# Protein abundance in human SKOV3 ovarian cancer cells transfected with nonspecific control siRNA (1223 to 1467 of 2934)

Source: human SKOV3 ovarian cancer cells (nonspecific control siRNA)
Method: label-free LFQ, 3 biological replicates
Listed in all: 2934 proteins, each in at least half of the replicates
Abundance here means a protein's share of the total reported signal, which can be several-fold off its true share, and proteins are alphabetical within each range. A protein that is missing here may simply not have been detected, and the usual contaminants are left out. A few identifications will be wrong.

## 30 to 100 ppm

| Gene name | Accession | Name |
| --- | --- | --- |
| ABI1 | Q8IZP0 | Abl interactor 1 |
| ACAD9 | Q9H845 | Complex I assembly factor ACAD9, mitochondrial |
| ACOT9 | Q9Y305 | Acyl-coenzyme A thioesterase 9, mitochondrial |
| ACTR1A | P61163 | Alpha-centractin |
| ADAM10 | O14672 | Disintegrin and metalloproteinase domain-containing protein 10 |
| ADD1 | P35611 | Alpha-adducin |
| ADPRS | Q9NX46 | ADP-ribosylhydrolase ARH3 |
| AFDN | P55196 | Afadin |
| AKR7A2 | O43488 | Aflatoxin B1 aldehyde reductase member 2 |
| AP1G1 | O43747 | AP-1 complex subunit gamma-1 |
| AP2M1 | Q96CW1 | AP-2 complex subunit mu |
| APLP2 | Q06481 | Amyloid beta precursor like protein 2 |
| APMAP | Q9HDC9 | Adipocyte plasma membrane-associated protein |
| APPL1 | Q9UKG1 | DCC-interacting protein 13-alpha |
| ARFGEF1 | Q9Y6D6 | Brefeldin A-inhibited guanine nucleotide-exchange protein 1 |
| ARFIP1 | P53367 | Arfaptin-1 |
| ARL3 | P36405 | ADP-ribosylation factor-like protein 3 |
| ARL6IP5 | O75915 | PRA1 family protein 3 |
| ARPC3 | O15145 | Actin-related protein 2/3 complex subunit 3 |
| ARPC5 | O15511 | Actin-related protein 2/3 complex subunit 5 |
| ATP13A1 | Q9HD20 | Endoplasmic reticulum transmembrane helix translocase |
| ATP5ME | P56385 | ATP synthase F(0) complex subunit e, mitochondrial |
| ATP6V1C1 | P21283 | V-type proton ATPase subunit C 1 |
| ATP6V1E1/ATP6V1E2 | P36543 | V-type proton ATPase subunit E 1 |
| ATXN2L | Q8WWM7 | Ataxin-2-like protein |
| BAG3 | O95817 | BAG family molecular chaperone regulator 3 |
| BIN1 | O00499 | Myc box-dependent-interacting protein 1 |
| BUB3 | O43684 | Mitotic checkpoint protein BUB3 |
| C11orf68 | Q9H3H3 | UPF0696 protein C11orf68 |
| CA12 | O43570 | Carbonic anhydrase 12 |
| CAPRIN1 | Q14444 | Caprin-1 |
| CARM1 | Q86X55 | Histone-arginine methyltransferase CARM1 |
| CDC42EP4 | Q9H3Q1 | Cdc42 effector protein 4 |
| CDC5L | Q99459 | Cell division cycle 5-like protein |
| CHCHD3 | Q9NX63 | MICOS complex subunit MIC19 |
| CHMP5 | Q9NZZ3 | Charged multivesicular body protein 5 |
| CHP1 | Q99653 | Calcineurin B homologous protein 1 |
| CLIP1 | P30622 | CAP-Gly domain-containing linker protein 1 |
| CNN2 | Q99439 | Calponin-2 |
| CNOT1 | A5YKK6 | CCR4-NOT transcription complex subunit 1 |
| COLGALT1 | Q8NBJ5 | Procollagen galactosyltransferase 1 |
| COMMD9 | Q9P000 | COMM domain-containing protein 9 |
| COPS3 | Q9UNS2 | COP9 signalosome complex subunit 3 |
| CORO1B | Q9BR76 | Coronin-1B |
| CPOX | P36551 | Oxygen-dependent coproporphyrinogen-III oxidase, mitochondrial |
| CPSF7 | Q8N684 | Cleavage and polyadenylation specificity factor subunit 7 |
| CPT1A | P50416 | Carnitine O-palmitoyltransferase 1, liver isoform |
| CRAT | P43155 | Carnitine O-acetyltransferase |
| CSNK2B | P67870 | Casein kinase II subunit beta |
| CSRP1 | P21291 | Cysteine and glycine-rich protein 1 |
| CTNNB1 | P35222 | Catenin beta-1 |
| CTPS1 | P17812 | CTP synthase 1 |
| CZIB | Q9NWV4 | CXXC motif containing zinc binding protein |
| DAZAP1 | Q96EP5 | DAZ-associated protein 1 |
| DCUN1D5 | Q9BTE7 | DCN1-like protein 5 |
| DENR | O43583 | Density-regulated protein |
| DIABLO | Q9NR28 | Diablo IAP-binding mitochondrial protein |
| DLD | P09622 | Dihydrolipoyl dehydrogenase, mitochondrial |
| DNAJB11 | Q9UBS4 | DnaJ homolog subfamily B member 11 |
| DNAJC11 | Q9NVH1 | DnaJ homolog subfamily C member 11 |
| DNAJC8 | O75937 | DnaJ homolog subfamily C member 8 |
| DNPEP | Q9ULA0 | Aspartyl aminopeptidase |
| DNPH1 | O43598 | 5-hydroxymethyl-dUMP N-hydrolase |
| DPM1 | O60762 | Dolichol-phosphate mannosyltransferase subunit 1 |
| DPY30 | Q9C005 | Protein dpy-30 homolog |
| DTYMK | P23919 | Thymidylate kinase |
| DUSP3 | P51452 | Dual specificity protein phosphatase 3 |
| ECHDC1 | Q9NTX5 | Ethylmalonyl-CoA decarboxylase |
| EHBP1L1 | Q8N3D4 | EH domain-binding protein 1-like protein 1 |
| EPHA2 | P29317 | Ephrin type-A receptor 2 |
| EPS15 | P42566 | Epidermal growth factor receptor substrate 15 |
| ERAP2 | Q6P179 | Endoplasmic reticulum aminopeptidase 2 |
| ERGIC1 | Q969X5 | Endoplasmic reticulum-Golgi intermediate compartment protein 1 |
| ESYT2 | A0FGR8 | Extended synaptotagmin-2 |
| EWSR1 | Q01844 | RNA-binding protein EWS |
| EXOSC10 | Q01780 | Exosome complex component 10 |
| FAM241A | Q8N8J7 | Uncharacterized protein FAM241A |
| FNDC3A | Q9Y2H6 | Fibronectin type-III domain-containing protein 3A |
| FTSJ3 | Q8IY81 | pre-rRNA 2'-O-ribose RNA methyltransferase FTSJ3 |
| GNB2 | P62879 | Guanine nucleotide-binding protein G(I)/G(S)/G(T) subunit beta-2 |
| GNL3 | Q9BVP2 | Guanine nucleotide-binding protein-like 3 |
| GOLGA2 | Q08379 | Golgin subfamily A member 2 |
| GRIPAP1 | Q4V328 | GRIP1-associated protein 1 |
| HAGH | Q16775 | Hydroxyacylglutathione hydrolase, mitochondrial |
| HBS1L | Q9Y450 | HBS1-like protein |
| HDGFL2 | Q7Z4V5 | Hepatoma-derived growth factor-related protein 2 |
| HECTD1 | Q9ULT8 | E3 ubiquitin-protein ligase HECTD1 |
| HEXB | P07686 | Beta-hexosaminidase subunit beta |
| HM13 | Q8TCT9 | Signal peptide peptidase |
| HMGCS1 | Q01581 | Hydroxymethylglutaryl-CoA synthase, cytoplasmic |
| HNRNPLL | Q8WVV9 | Heterogeneous nuclear ribonucleoprotein L-like |
| IFITM3/IFITM1/IFITM2 | Q01628 | Interferon-induced transmembrane protein 3 |
| ITPA | Q9BY32 | Inosine triphosphate pyrophosphatase |
| KANK2 | Q63ZY3 | KN motif and ankyrin repeat domain-containing protein 2 |
| KPNA6/KPNA5 | O60684 | Importin subunit alpha-7 |
| LAMTOR3 | Q9UHA4 | Ragulator complex protein LAMTOR3 |
| LANCL1 | O43813 | Glutathione S-transferase LANCL1 |
| LARP1 | Q6PKG0 | La-related protein 1 |
| LRBA | P50851 | Lipopolysaccharide-responsive and beige-like anchor protein |
| LYAR | Q9NX58 | Cell growth-regulating nucleolar protein |
| MAVS | Q7Z434 | Mitochondrial antiviral-signaling protein |
| MCAT | Q8IVS2 | Malonyl-CoA-acyl carrier protein transacylase, mitochondrial |
| METAP1 | P53582 | Methionine aminopeptidase 1 |
| MIX23 | Q4VC31 | Protein MIX23 |
| MOB1A/MOB1B | Q9H8S9 | MOB kinase activator 1A |
| MPI | P34949 | Mannose-6-phosphate isomerase |
| MRPL37 | Q9BZE1 | Large ribosomal subunit protein mL37 |
| MRPL4 | Q9BYD3 | Large ribosomal subunit protein uL4m |
| MRPL44 | Q9H9J2 | Large ribosomal subunit protein mL44 |
| MTA2 | O94776 | Metastasis-associated protein MTA2 |
| MTHFD1L | Q6UB35 | Monofunctional C1-tetrahydrofolate synthase, mitochondrial |
| MTOR | P42345 | Serine/threonine-protein kinase mTOR |
| MTX2 | O75431 | Metaxin-2 |
| NAGK | Q9UJ70 | N-acetyl-D-glucosamine kinase |
| NAT10 | Q9H0A0 | RNA cytidine acetyltransferase |
| NCLN | Q969V3 | BOS complex subunit NCLN |
| NDUFA9 | Q16795 | NADH dehydrogenase [ubiquinone] 1 alpha subcomplex subunit 9, mitochondrial |
| NDUFS5 | O43920 | NADH dehydrogenase [ubiquinone] iron-sulfur protein 5 |
| NDUFV2 | P19404 | NADH dehydrogenase [ubiquinone] flavoprotein 2, mitochondrial |
| NFU1 | Q9UMS0 | NFU1 iron-sulfur cluster scaffold homolog, mitochondrial |
| NIBAN1 | Q9BZQ8 | Protein Niban 1 |
| NLN | Q9BYT8 | Neurolysin, mitochondrial |
| NRAS | P01111 | GTPase NRas |
| NRBF2 | Q96F24 | Nuclear receptor-binding factor 2 |
| NT5DC1 | Q5TFE4 | 5'-nucleotidase domain-containing protein 1 |
| NT5E | P21589 | 5'-nucleotidase |
| NUP153 | P49790 | Nuclear pore complex protein Nup153 |
| NUP155 | O75694 | Nuclear pore complex protein Nup155 |
| NUP205 | Q92621 | Nuclear pore complex protein Nup205 |
| NUP210 | Q8TEM1 | Nuclear pore membrane glycoprotein 210 |
| OCIAD1 | Q9NX40 | OCIA domain-containing protein 1 |
| OGFR | Q9NZT2 | Opioid growth factor receptor |
| PABPN1 | Q86U42 | Polyadenylate-binding protein 2 |
| PAIP1 | Q9H074 | Polyadenylate-binding protein-interacting protein 1 |
| PANK2 | Q9BZ23 | Pantothenate kinase 2, mitochondrial |
| PAPSS2 | O95340 | Bifunctional 3'-phosphoadenosine 5'-phosphosulfate synthase 2 |
| PAXX | Q9BUH6 | Protein PAXX |
| PBDC1 | Q9BVG4 | Protein PBDC1 |
| PDAP1 | Q13442 | 28 kDa heat- and acid-stable phosphoprotein |
| PDCD10 | Q9BUL8 | Programmed cell death protein 10 |
| PDLIM5 | Q96HC4 | PDZ and LIM domain protein 5 |
| PDS5B | Q9NTI5 | Sister chromatid cohesion protein PDS5 homolog B |
| PGP | A6NDG6 | Glycerol-3-phosphate phosphatase |
| PGRMC1 | O00264 | Membrane-associated progesterone receptor component 1 |
| PGRMC2 | O15173 | Membrane-associated progesterone receptor component 2 |
| PIN1 | Q13526 | Peptidyl-prolyl cis-trans isomerase NIMA-interacting 1 |
| PLCB3 | Q01970 | 1-phosphatidylinositol 4,5-bisphosphate phosphodiesterase beta-3 |
| PLXNB2 | O15031 | Plexin-B2 |
| PNPT1 | Q8TCS8 | Polyribonucleotide nucleotidyltransferase 1, mitochondrial |
| PPM1G | O15355 | Protein phosphatase 1G |
| PPP1CA | P62136 | Serine/threonine-protein phosphatase PP1-alpha catalytic subunit |
| PPP1R18 | Q6NYC8 | Phostensin |
| PPP1R1B | Q9UD71 | Protein phosphatase 1 regulatory subunit 1B |
| PPP2R5D | Q14738 | Serine/threonine-protein phosphatase 2A 56 kDa regulatory subunit delta isoform |
| PPP6R1 | Q9UPN7 | Serine/threonine-protein phosphatase 6 regulatory subunit 1 |
| PRRC1 | Q96M27 | Protein PRRC1 |
| PRRC2B | Q5JSZ5 | Protein PRRC2B |
| PSMB2 | P49721 | Proteasome subunit beta type-2 |
| PSMB5 | P28074 | Proteasome subunit beta type-5 |
| PSMD8 | P48556 | 26S proteasome non-ATPase regulatory subunit 8 |
| QKI | Q96PU8 | KH domain-containing RNA-binding protein QKI |
| RAE1 | P78406 | mRNA export factor RAE1 |
| RALB | P11234 | Ras-related protein Ral-B |
| RBBP4 | Q09028 | Histone-binding protein RBBP4 |
| RECQL | P46063 | ATP-dependent DNA helicase Q1 |
| RELA | Q04206 | Transcription factor p65 |
| RING1 | Q06587 | E3 ubiquitin-protein ligase RING1 |
| RNF213 | Q63HN8 | E3 ubiquitin-protein ligase RNF213 |
| RNPS1 | Q15287 | RNA-binding protein with serine-rich domain 1 |
| RPL18A | Q02543 | Large ribosomal subunit protein eL20 |
| RPS6KA1 | Q15418 | Ribosomal protein S6 kinase alpha-1 |
| RSF1 | Q96T23 | Remodeling and spacing factor 1 |
| S100A16 | Q96FQ6 | Protein S100-A16 |
| S100A2 | P29034 | Protein S100-A2 |
| S100P | P25815 | Protein S100-P |
| SAMHD1 | Q9Y3Z3 | Deoxynucleoside triphosphate triphosphohydrolase SAMHD1 |
| SAMM50 | Q9Y512 | Sorting and assembly machinery component 50 homolog |
| SART1 | O43290 | U4/U6.U5 tri-snRNP-associated protein 1 |
| SCRN1 | Q12765 | Secernin-1 |
| SDHB | P21912 | Succinate dehydrogenase [ubiquinone] iron-sulfur subunit, mitochondrial |
| SEC23B | Q15437 | Protein transport protein Sec23B |
| SEC24D | O94855 | Protein transport protein Sec24D |
| SEPHS1 | P49903 | Selenide, water dikinase 1 |
| SEPTIN8 | Q92599 | Septin-8 |
| SF3A3 | Q12874 | Splicing factor 3A subunit 3 |
| SF3B6 | Q9Y3B4 | Splicing factor 3B subunit 6 |
| SH3BGRL | O75368 | Adapter SH3BGRL |
| SLC1A5 | Q15758 | Neutral amino acid transporter B(0) |
| SLC25A11 | Q02978 | Mitochondrial 2-oxoglutarate/malate carrier protein |
| SLC25A4 | P12235 | ADP/ATP translocase 1 |
| SLFN5 | Q08AF3 | Schlafen family member 5 |
| SMARCA4 | P51532 | SWI/SNF-related matrix-associated actin-dependent regulator of chromatin subfamily A member 4 |
| SMARCA5 | O60264 | SWI/SNF-related matrix-associated actin-dependent regulator of chromatin subfamily A member 5 |
| SMARCC2 | Q8TAQ2 | SWI/SNF complex subunit SMARCC2 |
| SMC2 | O95347 | Structural maintenance of chromosomes protein 2 |
| SNRPA | P09012 | U1 small nuclear ribonucleoprotein A |
| SNRPA1 | P09661 | U2 small nuclear ribonucleoprotein A' |
| SNRPN/SNRPB | P63162 | Small nuclear ribonucleoprotein-associated protein N |
| SNU13 | P55769 | NHP2-like protein 1 |
| SNW1 | Q13573 | SNW domain-containing protein 1 |
| SNX2 | O60749 | Sorting nexin-2 |
| SNX6 | Q9UNH7 | Sorting nexin-6 |
| SON | P18583 | Protein SON |
| SPR | P35270 | Sepiapterin reductase |
| SRP14 | P37108 | Signal recognition particle 14 kDa protein |
| SRSF9 | Q13242 | Serine/arginine-rich splicing factor 9 |
| STAM | Q92783 | Signal transducing adapter molecule 1 |
| STARD3 | Q14849 | StAR-related lipid transfer protein 3 |
| STAU1 | O95793 | Double-stranded RNA-binding protein Staufen homolog 1 |
| STIM1 | Q13586 | Stromal interaction molecule 1 |
| STK24 | Q9Y6E0 | Serine/threonine-protein kinase 24 |
| STX5 | Q13190 | Syntaxin-5 |
| STXBP3 | O00186 | Syntaxin-binding protein 3 |
| SUGP2 | Q8IX01 | SURP and G-patch domain-containing protein 2 |
| SUGT1 | Q9Y2Z0 | Protein SGT1 homolog |
| SUN2 | Q9UH99 | SUN domain-containing protein 2 |
| TAP1 | Q03518 | Antigen peptide transporter 1 |
| TBCD | Q9BTW9 | Tubulin-specific chaperone D |
| TBL1XR1 | Q9BZK7 | F-box-like/WD repeat-containing protein TBL1XR1 |
| THOP1 | P52888 | Thimet oligopeptidase |
| TIMM50 | Q3ZCQ8 | Mitochondrial import inner membrane translocase subunit TIM50 |
| TIPRL | O75663 | TIP41-like protein |
| TM9SF2 | Q99805 | Transmembrane 9 superfamily member 2 |
| TMED7 | Q9Y3B3 | Transmembrane emp24 domain-containing protein 7 |
| TOMM22 | Q9NS69 | Mitochondrial import receptor subunit TOM22 homolog |
| TOR1AIP1 | Q5JTV8 | Torsin-1A-interacting protein 1 |
| TPD52L1 | Q16890 | Tumor protein D53 |
| TPP1 | Q5IS74 | Tripeptidyl-peptidase 1 |
| TSFM | P43897 | Elongation factor Ts, mitochondrial |
| TSG101 | Q99816 | Tumor susceptibility gene 101 protein |
| TUBB2B/TUBB2A | Q9BVA1 | Tubulin beta-2B chain |
| TUBB3 | Q13509 | Tubulin beta-3 chain |
| TUBG1/TUBG2 | P23258 | Tubulin gamma-1 chain |
| TYMP | P19971 | Thymidine phosphorylase |
| UBE2E3 | Q969T4 | Ubiquitin-conjugating enzyme E2 E3 |
| UBXN1 | Q04323 | UBX domain-containing protein 1 |
| UFM1 | P61960 | Ubiquitin-fold modifier 1 |
| UNC45A | Q9H3U1 | Protein unc-45 homolog A |
| UQCRB | P14927 | Cytochrome b-c1 complex subunit 7 |
| VPS37B | Q9H9H4 | Vacuolar protein sorting-associated protein 37B |
| YES1 | P07947 | Tyrosine-protein kinase Yes |
| ZC3H18 | Q86VM9 | Zinc finger CCCH domain-containing protein 18 |
| ZMPSTE24 | O75844 | CAAX prenyl protease 1 homolog |
| ZNF185 | O15231 | Zinc finger protein 185 |
| ZNF207 | O43670 | BUB3-interacting and GLEBS motif-containing protein ZNF207 |